# Mus musculus Ube3c – Ubiquitin-protein ligase E3C

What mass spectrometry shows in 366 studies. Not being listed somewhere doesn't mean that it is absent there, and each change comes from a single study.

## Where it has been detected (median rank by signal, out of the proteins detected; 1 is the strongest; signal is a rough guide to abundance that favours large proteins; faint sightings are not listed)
- γδT17 cells | no. 260 of 6100 (1 study)
- MH22a cells | no. 890 of 6300 (1 study)
- NSC-34 cells | no. 990 of 6300 (1 study)
- ML-1 cells | no. 1200 of 7000 (1 study)
- podocytes | no. 1300 of 7400 (1 study)
- cortical astrocytes | no. 1300 of 6500 (1 study)
- thalamus | no. 1600 of 8800 (1 study)
- spermatocytes | no. 1400 of 7000 (1 study)
- activated CD4+ T cells | no. 1200 of 4800 (1 study)
- LM3 cells | no. 1500 of 5800 (1 study)
- E0771 cells | no. 1500 of 6000 (1 study)
- C2C12 cells | no. 1600 of 6100 (2 studies, 1400 to 1800)
- calvarial osteoblasts | no. 1400 of 4800 (1 study)
- NCU10K cells | no. 1300 of 3600 (1 study)
- N9 microglia | no. 1700 of 6300 (1 study)
- glomeruli | no. 2200 of 9700 (1 study)
- lung neutrophils | no. 1400 of 4200 (1 study)
- lung fibroblasts | no. 1900 of 7100 (1 study)
- B16-F10 cells | no. 1900 of 7400 (1 study)
- somites | no. 2000 of 7500 (1 study)
- B16 cells | no. 1800 of 5600 (1 study)
- anterior presomitic mesoderm | no. 2100 of 7500 (1 study)
- posterior presomitic mesoderm | no. 2100 of 7400 (1 study)
- spermatogonia | no. 2000 of 5900 (2 studies, 1800 to 2100)
- Neuro-2a cells | no. 2200 of 7200 (2 studies, 2000 to 2300)
- forebrain | no. 2200 of 7600 (1 study)
- tenocytes | no. 2000 of 6200 (1 study)
- fibroblasts | no. 2100 of 6400 (2 studies, 1700 to 2400)
- iKras PDAC cells | no. 1900 of 5100 (1 study)
- reticulocytes | no. 1200 of 2000 (1 study)
- cortical neurons (Mus musculus with West Nile virus) | no. 1900 of 4800 (1 study)
- distal colon | no. 2100 of 6000 (1 study)
- bEnd.3 cells | no. 2000 of 5300 (2 studies, 1800 to 2300)
- MIN6 cells | no. 2100 of 5600 (2 studies, 1200 to 3000)
- subcutaneous adipose tissue | no. 2600 of 8700 (1 study)
- pancreatic islets | no. 2400 of 7200 (4 studies, 1300 to 2900)
- spinal cord neural stem cells | no. 2100 of 5400 (1 study)
- lung adenocarcinoma cells | no. 2100 of 5500 (1 study)
- embryonic fibroblasts | no. 2300 of 6400 (17 studies, middle half 2000 to 3200)
- lymph node T cells | no. 2400 of 7000 (1 study)
- kidney medullary cells | no. 1900 of 4200 (1 study)
- ileum | no. 2300 of 6100 (1 study)
- primary neurons | no. 2900 of 9200 (1 study)
- mini-oocytes | no. 2300 of 6000 (1 study)
- gastruloids | no. 2100 of 5000 (1 study)
- proximal colon | no. 2300 of 5900 (1 study)
- cortical neurons | no. 2200 of 5500 (7 studies, 1000 to 3300)
- midbrain | no. 2200 of 5100 (1 study)
- head | no. 2300 of 5800 (1 study)
- visceral adipose tissue | no. 2900 of 8700 (1 study)
- sciatic nerve | no. 2500 of 6700 (4 studies, 1800 to 3100)
- embryo head | no. 2700 of 7400 (1 study)
- Ba/F3 cells | no. 2300 of 5300 (2 studies, 2200 to 2300)
- skeletal muscle | no. 2500 of 6500 (3 studies, 2000 to 3900)
- embryo | no. 2400 of 5700 (1 study)
- brain | no. 2400 of 5900 (30 studies, middle half 1900 to 3100)
- primary myoblasts | no. 2400 of 6000 (1 study)
- cancer-associated fibroblasts | no. 2300 of 5500 (1 study)
- neural stem cells | no. 2500 of 6200 (2 studies, 1800 to 3200)
- colon epithelial cells | no. 2600 of 6800 (3 studies, 1400 to 3600)
- round spermatids | no. 2500 of 6100 (2 studies, 2000 to 3100)
- activated B cells | no. 2800 of 7800 (2 studies, 2500 to 3100)
- muscle stem cells | no. 2500 of 5900 (2 studies, 1800 to 3100)
- spinal cord | no. 2400 of 5300 (2 studies, 2000 to 2700)
- LLC cells | no. 2400 of 5500 (1 study)
- blood myeloid cells | no. 2500 of 6000 (1 study)
- retina | no. 2600 of 6100 (5 studies, 1500 to 5000)
- nucleus pulposus | no. 2100 of 4300 (1 study)
- hypothalamus | no. 2700 of 6700 (4 studies, 1500 to 3200)
- CGR8 cells | no. 2600 of 6000 (1 study)
- naive CD4+ T cells | no. 2200 of 4200 (2 studies, 2100 to 2200)
- paw skin | no. 2800 of 6900 (2 studies, 2400 to 3200)
- NIH-3T3 cells | no. 2400 of 4900 (5 studies, 2000 to 3100)
- immortalized macrophages | no. 2400 of 4900 (1 study)
- cerebral cortex | no. 2700 of 6300 (9 studies, middle half 2200 to 3400)
- CLU177 cells | no. 2200 of 4100 (1 study)
- Th2 cells | no. 2900 of 7200 (2 studies, 2600 to 3200)
- pericytes | no. 2400 of 5000 (1 study)
- neocortex | no. 2500 of 5100 (1 study)
- dorsal root ganglion | no. 3100 of 7900 (3 studies, 1600 to 3100)
- testis | no. 2800 of 6600 (6 studies, 1400 to 5700)
- MutuDC cells | no. 2800 of 6400 (1 study)
- pluripotent stem cells | no. 3000 of 7000 (1 study)
- B cells | no. 2900 of 6800 (2 studies, 2100 to 3700)
- skin fibroblasts | no. 2600 of 5400 (1 study)
- C2C12 myotubes | no. 2600 of 5300 (2 studies, 2100 to 3200)
- Th17 cells | no. 2800 of 6000 (1 study)
- brown adipose tissue | no. 2800 of 6100 (3 studies, 820 to 3000)
- thymus | no. 3200 of 7900 (2 studies, 2600 to 3900)
- ventral tegmental area | no. 2100 of 3200 (1 study)
- intestinal epithelial cells | no. 3100 of 7300 (1 study)
- cortico-hippocampal neurons | no. 2300 of 3800 (1 study)
- hippocampal neurons | no. 3100 of 7300 (2 studies, 2800 to 3500)
- IMG microglial cells | no. 3200 of 7700 (2 studies, 2700 to 3800)
- hippocampus | no. 2600 of 5100 (22 studies, middle half 2000 to 3100)
- striatum | no. 2800 of 5700 (7 studies, 1600 to 3500)
- gonadal white adipocytes | no. 3300 of 7600 (1 study)
- embryonic stem cells | no. 2800 of 5300 (18 studies, middle half 2000 to 3000)
- soleus muscle | no. 2700 of 4900 (2 studies, 2100 to 3300)
- lung tumor | no. 2900 of 5500 (1 study)
- heart | no. 2600 of 4600 (6 studies, 1100 to 3000)
- quadriceps muscle | no. 2600 of 4700 (2 studies, 2000 to 3300)
- colon | no. 3500 of 8200 (4 studies, 3100 to 4000)
- AML12 cells | no. 2900 of 5600 (2 studies, 2500 to 3400)
- sperm | no. 2600 of 4200 (1 study)
- ovary | no. 3300 of 6900 (2 studies, 2800 to 3800)
- CD4+ T cells | no. 3300 of 7100 (4 studies, 2700 to 4800)
- liver | no. 3100 of 5900 (42 studies, middle half 2500 to 3500)
- cerebellum | no. 3300 of 6700 (4 studies, 2300 to 4300)
- prefrontal cortex | no. 3000 of 5600 (4 studies, 1500 to 3300)
- KPK cells | no. 2400 of 3700 (1 study)
- lung | no. 3600 of 7900 (7 studies, 2900 to 5400)
- intestinal organoids | no. 3000 of 5300 (2 studies, 2900 to 3000)
- forebrain excitatory neurons | no. 2800 of 4700 (1 study)
- corpus callosum | no. 2900 of 5100 (2 studies, 2800 to 3100)
- kidney | no. 3300 of 6700 (10 studies, middle half 3300 to 3900)
- small intestine | no. 3400 of 6900 (1 study)
- spleen | no. 3700 of 8100 (7 studies, 2600 to 4800)
- cardiac outflow tract | no. 3200 of 6200 (1 study)
- MEF cells | no. 2900 of 5100 (1 study)
- heart left ventricle | no. 2900 of 5100 (2 studies, 2900 to 3000)
- mIMCD3 cells | no. 3100 of 5400 (1 study)
- liver endothelial cells | no. 2700 of 4100 (1 study)
- KP-1 cells | no. 2500 of 3600 (1 study)
- cytotoxic T cells | no. 3400 of 6400 (4 studies, 3100 to 3800)
- immortalized bone marrow-derived macrophages | no. 2900 of 4400 (1 study)
- cultured hippocampal neurons | no. 2900 of 4400 (1 study)
- cortex | no. 3500 of 6700 (1 study)
- kidney tubules | no. 3400 of 6100 (2 studies, 2600 to 4100)
- small cell lung cancer cells | no. 3300 of 5700 (1 study)
- hepatocytes | no. 3800 of 7700 (2 studies, 3300 to 4400)
- nucleus accumbens | no. 3200 of 5400 (1 study)
- cortical cultures | no. 2900 of 4200 (1 study)
- adipose tissue | no. 3600 of 6500 (1 study)
- bone marrow-derived macrophages | no. 3600 of 6500 (3 studies, 3600 to 3800)
- stomach | no. 3900 of 7700 (3 studies, 3600 to 4300)
- RAW264.7 cells | no. 3200 of 5100 (2 studies, 3000 to 3400)
- thoracic aorta | no. 4000 of 7900 (1 study)
- full-grown oocytes | no. 2900 of 4200 (1 study)
- diaphragm | no. 3500 of 6100 (1 study)
- BV-2 cells | no. 3800 of 7100 (2 studies, 3300 to 4400)
- epididymal white adipose tissue | no. 3700 of 6700 (2 studies, 3100 to 4300)
- left ventricle | no. 3200 of 5000 (2 studies, 2900 to 3500)
- spinal cord stem cell cultures | no. 3200 of 4900 (1 study)
- pancreas | no. 4000 of 7400 (2 studies, 3300 to 4700)
- CD8+ T cells | no. 3900 of 6900 (9 studies, middle half 2300 to 4300)
- blood progenitor cells | no. 4300 of 8300 (1 study)
- T cells | no. 3900 of 6800 (2 studies)
- retinal progenitor cells | no. 3300 of 4700 (1 study)
- activated splenocytes | no. 3400 of 5000 (1 study)
- AML cells | no. 3600 of 5600 (1 study)
- intestine | no. 4300 of 8000 (1 study)
- bone marrow inflammatory monocytes | no. 3900 of 6700 (1 study)
- hippocampal graft (Homo sapiens with Mus musculus) | no. 4300 of 7600 (1 study)
- spinal cord macrophages | no. 4500 of 8400 (1 study)
- brain endothelial cells | no. 4200 of 7200 (1 study)
- bone marrow | no. 4400 of 7600 (2 studies, 3700 to 5000)
- mast cells | no. 4100 of 6600 (1 study)
- cultured microglia | no. 4200 of 7000 (1 study)
- Hepa 1-6 cells | no. 4400 of 7800 (1 study)
- hematopoietic progenitor cells | no. 4100 of 6600 (1 study)
- large intestine | no. 4300 of 7300 (1 study)
- liver sinusoidal endothelial cells | no. 4100 of 6500 (1 study)
- preosteoclasts | no. 3800 of 5600 (1 study)
- pancreatic cancer cells | no. 4300 of 7100 (1 study)
- microglia | no. 4400 of 7200 (4 studies, 4100 to 5000)
- gonadal adipose tissue | no. 4300 of 6400 (1 study)
- kidney glomerulus | no. 5100 of 8800 (1 study)
- subcutaneous white adipose tissue | no. 4500 of 6900 (2 studies, 3800 to 5200)
- hepatoma cells | no. 5500 of 8600 (1 study)

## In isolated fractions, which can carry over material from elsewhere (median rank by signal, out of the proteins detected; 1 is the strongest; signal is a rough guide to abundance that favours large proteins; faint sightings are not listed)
- brain endothelial cells, extracellular vesicles | no. 460 of 4900 (1 study)
- gastrocnemius muscle, soluble fraction | no. 860 of 4300 (1 study)
- mesothelial cells, cytosol | no. 880 of 4200 (1 study)
- small intestinal epithelial cells, cytosol | no. 1100 of 4900 (1 study)
- cerebral cortex, synaptoneurosomes | no. 1700 of 8600 (1 study)
- C2C12 cells, cytoplasm | no. 1800 of 6900 (1 study)
- hippocampus, cytosol | no. 2200 of 7800 (1 study)
- cerebral cortex, cytosol | no. 2400 of 8200 (1 study)

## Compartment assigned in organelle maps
- cytoplasm | liver

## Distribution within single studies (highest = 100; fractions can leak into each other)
- brain 100, spleen 62, bone marrow 58, stomach 57, down to kidney 35
- fractions of neural stem cells: cytosol 100, whole 66, nucleus 19
- fractions of 4T1 cells: blebbisomes 100, large extracellular vesicles 79, small extracellular vesicles 62, 2800 g pellet 22, down to motile vesicles 21

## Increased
- Beng50 vs untreated, wild-type cells [cultured mouse cells with wild-type ZNG1]: 1.8× (n=4)
- day 3 vs day 0 of reprogramming, CYLD-deficient [mouse embryonic fibroblasts and early iPSC colonies during reprogramming with Yamanaka factors]: 2.8× (n=3)
- CHIR99021 only (PD0325901 withdrawn) for 3 days vs 2iL [mouse E14Tg2a embryonic stem cells]: 2.1× (n=3)
- advanced NASH (fibrotic) vs normal [liver of mice]: 1.7× (n=8)
- hepatocyte-specific Atg7 knockout vs control [cytoplasmic fraction of livers from 3-month-old C57BL/6 mice]: 1.8×
- hepatocyte Atg7 knockout with p62 S351A vs control [cytoplasmic fraction of livers from 3-month-old C57BL/6 mice]: 2.1×
- 4F mini-oocytes (day 21) vs in vivo fully grown oocytes [oocyte-like cells (mini-oocytes) induced in culture from mouse embryonic stem cells vs fully grown oocytes collected from ovaries of mice]: 2.7× (n=3)
- 8F mini-oocytes (day 21) vs in vivo fully grown oocytes [oocyte-like cells (mini-oocytes) induced in culture from mouse embryonic stem cells vs fully grown oocytes collected from ovaries of mice]: 3.2× (n=3)
- overfeeding-induced obesity vs ad libitum obesity [conditioned medium from ex vivo cultured perigonadal adipose tissue of adult male C57BL/6J mice]: 3.1× (n=5)
- p300/CBP double knockout (day 5) vs wild type [tibialis anterior skeletal muscle of adult mice]: 1.5× (n=3)

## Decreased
- Ant2 knockout vs wild type [CD8 T cells from spleen of mice]: quantified only in Wild type (n=5)
- CRM12 C. rodentium-attached cells (6 dpi) vs uninfected [EpCAM+ colonic epithelial cells sorted from distal colon of C57BL/6 mice]: 1.4× (n=3)
- osmotic stress (sucrose 450 mosm/L, 24 h) vs control medium, both mock transfected [mouse embryonic fibroblast (MEF) cells]: 1.7× (n=5)
- postnatal day 15 vs day 10 [oocytes isolated from mouse ovaries]: 2.5× (n=6)
- zygotene vs leptotene spermatocytes [sorted male germ cells from mouse testis]: 1.6× (n=3)
- exercise training vs sedentary [triceps muscle of mice]: 5.2× (n=5)

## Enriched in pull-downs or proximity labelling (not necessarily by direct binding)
- ATG7(2) pull-down vs empty vector pull-down [anti-FLAG pull-downs from Atg7 knockout mouse embryonic fibroblasts]: 4.4× (n=3)

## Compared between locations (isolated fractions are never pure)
- MoVes vs small EVs [extracellular vesicles from mouse 4T1 breast cancer cells]: 2.3× lower (n=3)
- MoVes vs large EVs [extracellular vesicles from mouse 4T1 breast cancer cells]: 3.7× lower (n=3)
- cerebellum vs frontal cortex [Mus musculus]: 1.7× lower (n=8)
- kidney vs brain [Mus musculus]: 1.5× lower (n=2)
- liver vs brain [Mus musculus]: 1.3× lower (n=2)
- nucleus vs whole cell input [mouse neural stem cells]: 3.5× lower (n=4)
- nucleus vs cytosol [mouse neural stem cells]: 5.3× lower (n=4)

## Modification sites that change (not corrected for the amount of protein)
- S20 phosphorylation (Q80U95): TrkC D240A;D242A knock-in vs wild type [hippocampus of 4-week-old mice]: 1.3× higher (n=4)